## CLPP5 ATP-dependent Clp protease proteolytic subunit 5, chloroplastic in Arabidopsis thaliana

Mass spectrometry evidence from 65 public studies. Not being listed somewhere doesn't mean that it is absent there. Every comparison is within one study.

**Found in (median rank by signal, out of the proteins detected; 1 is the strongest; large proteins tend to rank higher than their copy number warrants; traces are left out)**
rosette [rank 390 of 3100 (4 studies, 340 to 420)]
whole plant [rank 480 of 4600 (5 studies, 280 to 710)]
shoot [rank 500 of 4100 (6 studies, 170 to 1400)]
seed [rank 620 of 4600 (2 studies, 540 to 710)]
leaf [rank 470 of 2600 (14 studies, middle half 330 to 630)]
seedling [rank 650 of 3800 (20 studies, middle half 520 to 790)]
seedling (Arabidopsis thaliana with Actinacidiphila bryophytorum) [rank 670 of 2400 (1 study)]
seedling (Arabidopsis thaliana with Actinacidiphila cocklensis) [rank 680 of 2400 (1 study)]
cultured cells [rank 1300 of 5100 (2 studies, 1200 to 1300)]
leaf epidermis [rank 1300 of 3700 (1 study)]
cell suspension culture [rank 1500 of 4800 (1 study)]
dry seed [rank 1200 of 2800 (1 study)]
root [rank 1800 of 5700 (6 studies, 1300 to 3200)]
leaf epidermis (Arabidopsis thaliana with Fusarium graminearum) [rank 1500 of 3600 (1 study)]

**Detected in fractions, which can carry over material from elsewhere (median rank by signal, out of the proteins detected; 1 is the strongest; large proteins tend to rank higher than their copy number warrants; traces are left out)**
cell suspension culture, soluble fraction [rank 680 of 6000 (1 study)]
leaf, chloroplasts [rank 340 of 1400 (1 study)]
leaf, ammonium sulfate fraction [rank 390 of 1300 (1 study)]
cotyledon, soluble fraction [rank 480 of 1800 (1 study)]
hypocotyl, cytosol [rank 650 of 2900 (1 study)]
shoot, thylakoids [rank 710 of 2600 (1 study)]
seed, monosomes [rank 1400 of 5900 (1 study)]
seed, polysomes [rank 1400 of 5300 (1 study)]

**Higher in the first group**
whole seedlings of Arabidopsis thaliana Col-0 grown 3 days in the dark | 24 h white light vs 0 h (etiolated) | 1.6× (n=3)
whole seedlings of Arabidopsis thaliana Col-0 grown 3 days in the dark | 48 h white light vs 0 h (etiolated) | 2.6× (n=3)
whole seedlings of Arabidopsis thaliana Col-0 grown 3 days in the dark | 72 h white light vs 0 h (etiolated) | 2.4× (n=3)
whole seedlings of Arabidopsis thaliana Col-0 grown 3 days in the dark | 96 h white light vs 0 h (etiolated) | 3.1× (n=3)
whole Arabidopsis thaliana plants | var1-1 mutant vs wild type, under cold stress at 12 °C | 1.6× (n=3)
Arabidopsis thaliana Col-0 plants | carbon starvation vs control with carbon | 1.7× (n=4)

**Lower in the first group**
leaves of Arabidopsis thaliana | amiNAA10 knockdown vs wild type | 1.9× (n=3)
seeds of Arabidopsis thaliana Col-0 | 48 h vs 26 h after imbibition | 4.7× (n=3)
seeds of Arabidopsis thaliana accession Cvi-0 vs seeds of Arabidopsis thaliana accession Col-0 | Cvi-0 vs Col-0, imbibed seeds, monosomal fraction | 2.6× (n=3)
seedlings of Arabidopsis thaliana Col-0 | 150 mM NaCl for 2 days vs untreated, in Col-0 | 2.5× (n=3)
6-day-old Arabidopsis thaliana Col-0 seedlings | lincomycin vs untreated, in Col-0 | 2× (n=3)

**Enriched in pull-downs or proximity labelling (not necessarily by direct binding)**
shoots of 3-week-old Arabidopsis thaliana seedlings | 5PCP-InsP5 bead pull-down vs control beads | quantified only in InsP7 analog beads (n=2)

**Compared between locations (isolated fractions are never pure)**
Arabidopsis thaliana | purified trichomes vs trichome-depleted leaf | 5.5× lower (n=4)